Title: Plasmodium falciparum-infected human red blood cells treated with artefenomel (OZ439) for 6 h versus vehicle: metabolite changes

Red blood cells infected with ring-stage Plasmodium falciparum 3D7 were incubated with 1 µM OZ439 (artefenomel) or DMSO vehicle for 6 h. Metabolites were then extracted from whole cell pellets and profiled by HILIC LC-MS in negative ion mode. Artefenomel is a long-acting synthetic peroxide antimalarial, and like the artemisinins it needs activation inside the parasite, where haemoglobin digestion supplies iron and haem.

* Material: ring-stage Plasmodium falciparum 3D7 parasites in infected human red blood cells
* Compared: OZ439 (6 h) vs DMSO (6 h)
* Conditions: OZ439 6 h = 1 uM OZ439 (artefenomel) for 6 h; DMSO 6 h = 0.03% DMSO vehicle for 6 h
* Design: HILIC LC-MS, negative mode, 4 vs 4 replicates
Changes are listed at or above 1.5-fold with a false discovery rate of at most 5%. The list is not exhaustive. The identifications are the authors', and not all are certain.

Of 228 compounds tested, none was higher and 1 lower in “OZ439 6 h” than in “DMSO 6 h”.

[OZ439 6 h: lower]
* Aspartylproline  4.9x, 4/4 agree, q=0.01

Aspartyl-proline goes down. Short peptides like this are thought to come from the parasite's digestion of host haemoglobin, and their depletion after peroxide exposure points to disruption of that pathway. The identification rests on accurate mass, so the exact peptide isomer is uncertain.